ZNF326 (DBIRD complex subunit ZNF326) in Homo sapiens (entries 1 to 265 of 796)

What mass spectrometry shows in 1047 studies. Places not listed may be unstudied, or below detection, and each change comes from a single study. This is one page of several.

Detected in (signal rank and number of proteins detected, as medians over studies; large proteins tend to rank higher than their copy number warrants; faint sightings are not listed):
  Flp-In T-REx 293 cells	#270 of 8300 (1 study)
  metastatic pancreatic ductal adenocarcinoma tumor	#410 of 7000 (1 study)
  naive pluripotent stem cells	#470 of 4300 (1 study)
  Merkel cell carcinoma xenograft tumor (Homo sapiens with Mus musculus)	#760 of 11000 (1 study)
  HEK293T cells (Homo sapiens with Human immunodeficiency virus 1)	#210 of 800 (1 study)
  OMM2.3 cells	#460 of 3300 (1 study)
  BPH1 cells	#350 of 1600 (1 study)
  SCaBER cells	#650 of 5400 (1 study)
  KYSE-270 cells	#820 of 8300 (1 study)
  T-REx-293 cells	#780 of 7100 (2 studies, 730 to 820)
  embryoid bodies	#780 of 7200 (1 study)
  RH36 cells	#600 of 4300 (1 study)
  TIG-3 cells	#780 of 6700 (1 study)
  RD cells (Homo sapiens with Enterovirus A71)	#490 of 2600 (1 study)
  fibroblasts (Homo sapiens with Human betaherpesvirus 5)	#820 of 6900 (1 study)
  RD cells	#880 of 7700 (2 studies, 530 to 1200)
  293T cells (Homo sapiens with Severe acute respiratory syndrome coronavirus 2)	#880 of 7600 (1 study)
  stem cell-derived cerebral organoids	#750 of 5600 (1 study)
  Huh7 cells	#880 of 7000 (12 studies, middle half 760 to 1400)
  D283 Med cells	#1000 of 9600 (1 study)
  iPSC-derived podocytes	#640 of 3400 (1 study)
  Flp-In 293 cells	#970 of 7700 (1 study)
  Huh7 cells (Homo sapiens with MERS coronavirus)	#940 of 6900 (1 study)
  BeWo b30 cells	#730 of 4000 (1 study)
  1321N1 cells	#1200 of 11000 (1 study)
  SK-MEL-28 cells	#990 of 7000 (2 studies, 970 to 1000)
  HAP1 cells	#1000 of 7000 (12 studies, middle half 710 to 1200)
  LS1034 cells	#1100 of 7900 (1 study)
  ERα-CALUX cells	#840 of 4700 (1 study)
  B-ALL cells	#530 of 1800 (1 study)
  LNCaP-abl cells	#540 of 1900 (1 study)
  glioma stem cells	#1000 of 7000 (3 studies, 530 to 1700)
  neurons	#950 of 5800 (1 study)
  glioblastoma stem cells	#690 of 2900 (2 studies, 500 to 890)
  osteosarcoma cells	#1100 of 7100 (1 study)
  embryonic stem cells	#1100 of 7100 (6 studies, 460 to 1800)
  HEK293T cells (Homo sapiens with Severe acute respiratory syndrome coronavirus 2)	#940 of 5200 (1 study)
  SaOS-2 cells	#950 of 5400 (2 studies, 180 to 1700)
  ovarian clear cell carcinoma cells	#1000 of 6100 (1 study)
  NT2 cells	#1000 of 6100 (2 studies, 380 to 1700)
  QBI-293 cells	#1100 of 7000 (1 study)
  293T cells	#970 of 5400 (2 studies, 900 to 1000)
  SK-N-BE(2) cells (Homo sapiens with Human alphaherpesvirus 3)	#990 of 5600 (1 study)
  intestine	#680 of 2600 (1 study)
  A549-ACE2 cells	#1000 of 5700 (3 studies, 840 to 2300)
  mammary xenograft tumor (Homo sapiens with Mus musculus)	#1200 of 8100 (1 study)
  A431/CCKBR cells	#800 of 3500 (1 study)
  HMC3 cells	#1200 of 8100 (2 studies, 1200 to 1300)
  A549-ACE2 cells (Homo sapiens with Severe acute respiratory syndrome coronavirus 2)	#1000 of 5700 (3 studies, 820 to 2400)
  double-positive cells	#1000 of 5800 (1 study)
  iPSC-derived neural cells	#1200 of 8300 (1 study)
  H9 embryonic stem cells	#920 of 4600 (1 study)
  medulloblastoma tumor	#1300 of 8300 (1 study)
  OV231 cells	#1200 of 7200 (1 study)
  HEK293T cells	#1000 of 5200 (47 studies, middle half 770 to 1400)
  kidney organoids	#870 of 3800 (2 studies, 590 to 1100)
  MD55A3 cells	#1200 of 7700 (1 study)
  NALM-6 cells	#1300 of 8100 (1 study)
  HLE-B3 cells	#970 of 4600 (1 study)
  MelJuSo cells	#1000 of 5000 (2 studies, 980 to 1100)
  neural progenitor cells	#1100 of 5700 (5 studies, 680 to 1500)
  SCC13 cells	#950 of 4400 (1 study)
  lentoid bodies	#1400 of 8700 (1 study)
  SK-MEL-239 cells	#990 of 4700 (1 study)
  SKOV3-IP1 cells	#1200 of 6300 (1 study)
  A1847 cells	#970 of 4400 (1 study)
  HEK293 cells	#1100 of 5900 (49 studies, middle half 770 to 1400)
  iPSC-derived cardiac cells	#1200 of 6800 (1 study)
  KBM-7 cells	#1300 of 7500 (1 study)
  SU.86.86 cells	#1300 of 7900 (1 study)
  acute myeloid leukemia cells	#980 of 4300 (1 study)
  SW1463 cells	#1400 of 8600 (1 study)
  AC16 cells (Homo sapiens with Severe acute respiratory syndrome coronavirus 2)	#990 of 4400 (1 study)
  OCI-Ly1 cells	#1300 of 7900 (1 study)
  NCM460 cells	#550 of 1300 (1 study)
  OVCAR-3 cells	#1300 of 7300 (3 studies, 730 to 1900)
  prostate cancer cells	#1300 of 7100 (3 studies, 650 to 1600)
  proximal tubular epithelial cells	#1200 of 6400 (1 study)
  HEK293 Flp-In cells	#1400 of 8400 (1 study)
  UT-7 cells	#1200 of 5900 (1 study)
  WaGa cells (Homo sapiens with Merkel cell polyomavirus)	#990 of 4200 (1 study)
  LOUCY cells	#930 of 3600 (1 study)
  PSN1 cells	#1500 of 8900 (1 study)
  hESC-derived organoids	#1300 of 7200 (1 study)
  SF188 cells	#820 of 2800 (1 study)
  stem cell-derived islets	#1100 of 4700 (1 study)
  neuroblastoma cells	#970 of 3800 (1 study)
  MO3.13 cells	#650 of 1700 (4 studies, 440 to 760)
  Huh7 cells (Homo sapiens with Severe acute respiratory syndrome coronavirus 2)	#1200 of 5900 (2 studies, 790 to 1600)
  Huh7 cells (Homo sapiens with SARS coronavirus)	#1300 of 6500 (1 study)
  JJN-3 cells	#1500 of 8400 (1 study)
  induced pluripotent stem cells	#1300 of 7000 (20 studies, middle half 1100 to 1600)
  SK-N-SH cells (Homo sapiens with Severe acute respiratory syndrome coronavirus 2)	#1100 of 4600 (1 study)
  pancreatic cancer cells	#1300 of 6300 (3 studies, 800 to 1400)
  1411H cells	#730 of 2100 (1 study)
  HD-MB03 cells	#1100 of 4300 (2 studies, 810 to 1300)
  colon organoids	#1400 of 7500 (1 study)
  LS180 cells	#1700 of 11000 (1 study)
  HK-2 cells (Homo sapiens with Severe acute respiratory syndrome coronavirus 2)	#1100 of 4300 (1 study)
  GAMG cells	#1400 of 7000 (2 studies, 1300 to 1400)
  Ewing sarcoma cells	#1400 of 7300 (1 study)
  DAOY cells	#1400 of 7000 (1 study)
  MDA-MB-435 cells	#730 of 2000 (1 study)
  RS4;11 cells	#1200 of 5800 (1 study)
  A549 cells (Homo sapiens with Human adenovirus C serotype 5)	#1200 of 5600 (1 study)
  BT-20 cells	#1500 of 8100 (1 study)
  ALL-SIL cells	#940 of 3300 (1 study)
  T-ALL cells	#1100 of 4800 (2 studies, 1100 to 1200)
  HPB-ALL cells	#950 of 3200 (1 study)
  CD4+ T cells	#1500 of 7700 (2 studies, 570 to 2400)
  A673 cells	#1300 of 5900 (2 studies, 1000 to 1500)
  giant cell tumor of bone cells	#1400 of 7000 (1 study)
  SK-N-SH cells	#960 of 3300 (1 study)
  iPSC-derived retinal pigment epithelium	#1500 of 7600 (1 study)
  HL-60 cells	#1300 of 5500 (4 studies, 920 to 1700)
  LM3 cells	#1200 of 5300 (1 study)
  NLF cells	#1000 of 3600 (1 study)
  IMR-32 cells	#960 of 3200 (1 study)
  low-grade serous ovarian carcinoma cell lines	#1300 of 5500 (1 study)
  HUVEC-CS cells	#1300 of 5900 (1 study)
  HEL92.1.7 cells	#1300 of 5800 (1 study)
  RC-K8 cells	#1500 of 7800 (1 study)
  urothelial tumoroids	#1100 of 3800 (1 study)
  iPSC-derived cortical neurons	#1300 of 5500 (2 studies, 980 to 1600)
  OECM-1 cells	#1400 of 6700 (1 study)
  HEK293T cells (Homo sapiens with Human immunodeficiency virus 2)	#500 of 820 (1 study)
  PLB-985 cells	#1300 of 5900 (1 study)
  astrocytes (Homo sapiens with Human immunodeficiency virus 1 with Severe acute respiratory syndrome coronavirus 2)	#1300 of 5600 (1 study)
  SK-N-SH cells (Homo sapiens with Japanese encephalitis virus)	#990 of 3200 (1 study)
  WPMY-1 cells	#970 of 3100 (1 study)
  PC-3 and PC-3M cells	#900 of 2600 (1 study)
  CHP-212 cells	#770 of 1900 (1 study)
  SK-BR-3 cells	#1300 of 5600 (3 studies, 1200 to 1900)
  P12-ICHIKAWA cells	#1000 of 3300 (1 study)
  UM-UC-3 cells	#1300 of 5200 (1 study)
  SEM cells	#1600 of 8100 (1 study)
  N/TERT-1 keratinocytes	#1500 of 6900 (1 study)
  CCRF-CEM cells	#1100 of 3600 (1 study)
  Jurkat cells	#1400 of 5900 (18 studies, middle half 980 to 1800)
  neural stem cell spheroids	#920 of 2600 (1 study)
  PEO1 cells	#1400 of 6300 (1 study)
  C-28/I2 cells	#1100 of 3800 (1 study)
  PNT1A cells	#1300 of 5300 (1 study)
  A549 cells (Homo sapiens with Severe acute respiratory syndrome coronavirus 2)	#1200 of 4500 (3 studies, 960 to 1500)
  NCI-H660 cells	#1800 of 9500 (1 study)
  ML-2 cells	#1400 of 5800 (1 study)
  A431 cells	#1400 of 6200 (4 studies, 710 to 2300)
  NCI-H23 cells	#1400 of 6100 (2 studies, 1300 to 1500)
  SK-N-BE(2)-C cells	#1300 of 4700 (1 study)
  kidney tubules	#1300 of 5000 (1 study)
  gastric cancer cell lines	#1600 of 7500 (1 study)
  trophectoderm-like cells	#1700 of 8600 (1 study)
  ME-1 cells	#1400 of 5800 (1 study)
  EA.hy926 cells	#1600 of 7900 (2 studies, 1400 to 1900)
  BE(2)-C cells	#1400 of 5400 (2 studies)
  iPSC-derived cardioids	#1300 of 4600 (1 study)
  HK-2 cells	#1300 of 4600 (2 studies, 930 to 1600)
  medulloblastoma	#1600 of 7700 (2 studies, 1200 to 2100)
  cerebral organoids	#1400 of 5400 (9 studies, middle half 1300 to 1900)
  dermal fibroblasts	#1400 of 5800 (7 studies, 1100 to 4000)
  iPSC-derived cardiomyocytes	#1500 of 6100 (6 studies, 850 to 2600)
  NCI-H929 cells	#1700 of 8500 (1 study)
  HCCLM3 cells	#1400 of 5800 (1 study)
  DLD-1 cells	#1200 of 3800 (9 studies, middle half 1000 to 2000)
  BxPC-3 cells	#1100 of 3300 (3 studies, 1100 to 1300)
  GSC456 glioblastoma stem cells	#1600 of 7000 (1 study)
  Huh7 cells (Homo sapiens with Dengue virus)	#820 of 1800 (1 study)
  SW48 cells	#1100 of 3400 (1 study)
  LNCaP AI cells	#1600 of 6700 (1 study)
  PEER cells	#1100 of 3400 (1 study)
  KG-1a cells	#1500 of 6000 (1 study)
  HEK293A cells	#1300 of 4400 (1 study)
  brainstem organoids	#1100 of 3000 (1 study)
  RKO cells	#1500 of 5600 (8 studies, middle half 1400 to 1700)
  NCI-H838 cells	#1100 of 3100 (1 study)
  SK-N-SH cells (Homo sapiens with West Nile virus)	#1100 of 3200 (1 study)
  pancreatic neuroendocrine neoplasm	#1600 of 7000 (1 study)
  LUHMES cells	#1400 of 4700 (2 studies, 910 to 1800)
  A375 cells	#1500 of 6000 (12 studies, middle half 1100 to 1600)
  KARPAS-45 cells	#1100 of 3400 (1 study)
  HT-1080 cells	#1400 of 5000 (5 studies, 940 to 2300)
  KMS-34 cells	#1400 of 4700 (1 study)
  WM-266-4 cells	#980 of 2500 (1 study)
  HT-29 cells	#1700 of 7100 (6 studies, 1200 to 2100)
  Panc 10.05 cells	#1500 of 5500 (1 study)
  peripheral blood AML blasts	#1500 of 5500 (1 study)
  MIA PaCa-2 cells	#1400 of 5200 (11 studies, middle half 1200 to 1600)
  NCI-H1568 cells	#1700 of 7200 (1 study)
  SH-SY5Y cells	#1700 of 7300 (14 studies, middle half 1400 to 1900)
  EOL-1 cells	#1500 of 5900 (1 study)
  K562 cells	#1600 of 6000 (22 studies, middle half 1300 to 2000)
  VL-17A cells	#1600 of 6100 (1 study)
  MOLT-16 cells	#1200 of 3400 (1 study)
  U1 cells (Homo sapiens with Human immunodeficiency virus 1)	#1600 of 6400 (1 study)
  HaCaT cells	#1300 of 3900 (7 studies, 830 to 2000)
  KG-1 cells	#1600 of 6000 (1 study)
  NBL-S cells	#1300 of 3900 (1 study)
  Huh7 cells (Homo sapiens with Zika virus)	#860 of 1800 (1 study)
  A2780 cells	#1600 of 6100 (4 studies, 1200 to 2100)
  C1R cells	#960 of 2200 (1 study)
  SW620 cells	#1700 of 6500 (5 studies, 810 to 2400)
  U937 cells	#1500 of 5400 (6 studies, 1400 to 1700)
  SCC-25 cells	#1200 of 3300 (1 study)
  SIG-M5 cells	#1600 of 5800 (1 study)
  MOLT-4 cells	#1500 of 5600 (2 studies, 1400 to 1700)
  Huh7 cells (Homo sapiens with Poliovirus)	#870 of 1800 (1 study)
  VM-Cub-1 cells	#1000 of 2400 (1 study)
  SW480 cells	#1700 of 6700 (8 studies, middle half 1400 to 2200)
  NB1 cells	#1900 of 8300 (2 studies, 1600 to 2200)
  HSMM-C3 cells	#1300 of 4100 (1 study)
  HSB-2 cells	#1200 of 3300 (1 study)
  Expi293F cells	#1200 of 3400 (1 study)
  22Rv1 cells	#1500 of 5100 (9 studies, middle half 900 to 2400)
  JHOC-5 cells	#1700 of 6900 (2 studies, 1200 to 2200)
  MEG-01 cells	#1800 of 7300 (2 studies, 1200 to 2400)
  lymphoblastoid cells	#1300 of 3600 (2 studies, 1200 to 1300)
  amniotic fluid cells	#1100 of 2700 (1 study)
  RERF-LC-KJ cells	#1200 of 3300 (1 study)
  urothelial tumor cells	#1300 of 3700 (1 study)
  IGROV1 cells	#1500 of 5200 (1 study)
  Mono-Mac-6 cells	#1600 of 6000 (1 study)
  SET-2 cells	#1600 of 5900 (1 study)
  NB4 cells	#1500 of 4900 (2 studies, 1400 to 1500)
  KM12 cells	#1600 of 5500 (2 studies, 1300 to 1800)
  iPSC-derived astrocytes (Homo sapiens with JC polyomavirus)	#1800 of 7600 (1 study)
  CD34+ hematopoietic stem/progenitor cells	#1800 of 7000 (1 study)
  peripheral blood leukemia cells	#1600 of 5600 (3 studies, 1600 to 1800)
  A549 cells (Homo sapiens with Influenza A virus)	#1800 of 7100 (4 studies, 840 to 1900)
  VCaP cells	#1700 of 6300 (2 studies, 1500 to 1800)
  neural stem cells	#1900 of 8400 (2 studies, 1500 to 2400)
  skin tumor	#1700 of 6500 (1 study)
  MM6 cells	#1600 of 5900 (1 study)
  OE33 cells	#1400 of 4600 (2 studies, 1400 to 1500)
  HPNE cells	#1500 of 4900 (1 study)
  PL-21 cells	#1600 of 5700 (1 study)
  SKM-1 cells	#1700 of 6000 (1 study)
  pluripotent stem cells	#1600 of 5600 (1 study)
  cortical plate	#1100 of 2600 (1 study)
  HFFF-TERT fibroblasts	#1800 of 6900 (2 studies, 1700 to 1900)
  SW1990 cells	#1800 of 7000 (1 study)
  HFFF2 cells (Homo sapiens with Human betaherpesvirus 5)	#1800 of 6800 (1 study)
  astrocytes (Homo sapiens with Severe acute respiratory syndrome coronavirus 2)	#1600 of 5600 (1 study)
  tumor pericytes	#1600 of 5600 (1 study)
  HSC-6 cells	#1200 of 3200 (1 study)
  LP-1 cells	#2000 of 8100 (1 study)
  A549 cells	#1700 of 6300 (26 studies, middle half 1500 to 2300)
  thymus	#1200 of 3100 (1 study)
  PeTa cells	#1300 of 3700 (1 study)
  MOLM-13 cells	#1500 of 4800 (4 studies, 1100 to 1900)
  KCNR cells	#2100 of 8700 (1 study)
  HFFF-TERT fibroblasts (Homo sapiens with Vaccinia virus)	#1800 of 6900 (2 studies, 1700 to 2000)
  Kasumi-1 cells	#1500 of 4500 (3 studies, 890 to 2400)
  DKFZ-BT40 cells	#1700 of 5600 (1 study)
  EGI-1 cells	#1700 of 5800 (1 study)
  Hs 578T cells	#1700 of 5600 (2 studies, 1200 to 2100)
  aortic endothelial cells	#2100 of 8600 (1 study)
  BEAS-2B cells	#1600 of 5100 (2 studies, 1000 to 2200)
  iPSC-derived dopaminergic neurons	#2100 of 8800 (1 study)
  brain endothelial cells	#2100 of 8500 (1 study)
  bone marrow mesenchymal stem cells	#1900 of 7100 (1 study)
  PL45 cells	#1100 of 2500 (1 study)
  induced neurons	#1700 of 5900 (5 studies, 960 to 2300)
  SW480 and SW620 cells	#1400 of 3700 (1 study)
  HMy2.C1R cells	#2000 of 7700 (1 study)
  Ramos cells	#1500 of 4500 (5 studies, 1000 to 4300)